Bos taurus TIMM50 (Mitochondrial import inner membrane translocase subunit TIM50) [Q3SZB3]

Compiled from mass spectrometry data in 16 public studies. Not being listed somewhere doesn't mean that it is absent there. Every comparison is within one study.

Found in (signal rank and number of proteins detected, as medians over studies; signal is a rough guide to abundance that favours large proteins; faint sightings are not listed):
* embryo; no. 500 of 1700 (1 study)
* kidney; no. 1300 of 5200 (1 study)
* blastocyst; no. 800 of 2000 (1 study)
* 4-6 cell embryo; no. 760 of 1600 (1 study)
* myoblasts; no. 1600 of 4800 (1 study)
* endometrial epithelial cells; no. 920 of 1700 (1 study)
* granulosa cells; no. 1400 of 4100 (1 study)
* 8-12 cell embryo; no. 960 of 1600 (1 study)
* cerebral cortex; no. 850 of 1200 (1 study)
* sperm; no. 1200 of 2100 (2 studies, 1100 to 1300)
* cumulus cells; no. 1200 of 2100 (1 study)
* rumen epithelium; no. 1700 of 3000 (1 study)
* anterior pituitary; no. 2000 of 3800 (1 study)
* arcuate nucleus; no. 2800 of 4300 (1 study)
* testis; no. 2900 of 4400 (1 study)

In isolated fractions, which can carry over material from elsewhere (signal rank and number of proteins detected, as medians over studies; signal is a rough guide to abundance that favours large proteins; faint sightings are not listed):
* heart, mitochondria; no. 290 of 3500 (1 study)
* rod outer segments, membranes; no. 510 of 2900 (1 study)